# Drosophila melanogaster Nurf-38 Inorganic pyrophosphatase [O77460]

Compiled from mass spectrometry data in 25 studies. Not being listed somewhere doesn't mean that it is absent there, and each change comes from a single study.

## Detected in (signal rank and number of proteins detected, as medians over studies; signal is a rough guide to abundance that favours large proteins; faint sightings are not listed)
• embryo | no. 78 of 1600 (1 study)
• testis | no. 170 of 5700 (1 study)
• prepupa | no. 210 of 6900 (1 study)
• S2 cells (Drosophila melanogaster with Cricket paralysis virus) | no. 95 of 1400 (1 study)
• S2 cells | no. 100 of 1400 (1 study)
• larva | no. 210 of 5100 (2 studies, 130 to 280)
• S2R+ cells | no. 240 of 4200 (1 study)
• head | no. 250 of 4600 (4 studies, 200 to 300)
• midgut | no. 160 of 1400 (3 studies, 85 to 210)
• whole body | no. 310 of 3100 (3 studies, 200 to 370)
• flight muscle | no. 410 of 2200 (1 study)
• male accessory gland | no. 460 of 1500 (1 study)
• trachea | no. 350 of 700 (1 study)
• female reproductive tract | no. 550 of 1700 (1 study)

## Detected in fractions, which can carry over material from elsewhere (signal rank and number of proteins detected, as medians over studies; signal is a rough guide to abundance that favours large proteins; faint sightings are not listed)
• embryo, nuclear matrix | no. 27 of 1300 (1 study)
• L2-4 cells, cytoplasm | no. 120 of 3300 (1 study)
• L2-4 cells, membranes | no. 170 of 3900 (1 study)
• embryo, nucleus | no. 190 of 3600 (1 study)
• L2-4 cells, soluble nuclear extract | no. 230 of 3800 (1 study)
• brain, mitochondria | no. 190 of 2000 (1 study)
• L2-4 cells, chromatin | no. 270 of 3400 (1 study)
• L2-4 cells, final pellet | no. 440 of 3300 (1 study)
• Kc167 cells, nucleus | no. 570 of 3600 (1 study)

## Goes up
• P. entomophila infection (16 h) vs uninfected — dissected guts of adult female Drosophila melanogaster — 1.7× (n=5)

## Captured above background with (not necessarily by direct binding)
• cytosolic V5-TurboID vs lacZ without TurboID — NeutrAvidin pull-downs of biotinylated proteins from fat body of non-ablated Drosophila melanogaster larvae, sampled at the 0 h time point — 9× (n=3)
• Golgi Mgat2-TurboID vs lacZ without TurboID — NeutrAvidin pull-downs of biotinylated proteins from fat body of non-ablated Drosophila melanogaster larvae, sampled at the 6 h time point — 5.6× (n=3)
• hangover-FLAG anti-FLAG IP vs untagged control anti-FLAG IP — nuclear extracts of Drosophila S2 cells — 2.6× (n=3)